**SLC25A1, Solute carrier family 25 member 1 in Macaca fascicularis**

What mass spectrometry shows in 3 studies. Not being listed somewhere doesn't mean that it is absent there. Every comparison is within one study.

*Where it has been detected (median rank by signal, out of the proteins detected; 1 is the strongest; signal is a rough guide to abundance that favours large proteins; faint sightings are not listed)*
- liver [#740 of 4300 (1 study)]
- spinal cord [#1200 of 5200 (1 study)]
- sperm [#800 of 1500 (1 study)]
- cerebral cortex [#1900 of 5300 (1 study)]